# Adsl (Adenylosuccinate lyase) in Cricetulus griseus

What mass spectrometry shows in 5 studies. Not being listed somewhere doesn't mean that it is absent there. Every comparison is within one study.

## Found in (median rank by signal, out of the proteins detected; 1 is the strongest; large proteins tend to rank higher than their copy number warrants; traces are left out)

• CHO cells — #170 of 1100 (1 study)
• CHO-K1 cells — #180 of 910 (3 studies, 130 to 340)
• V79 cells — #340 of 2200 (1 study)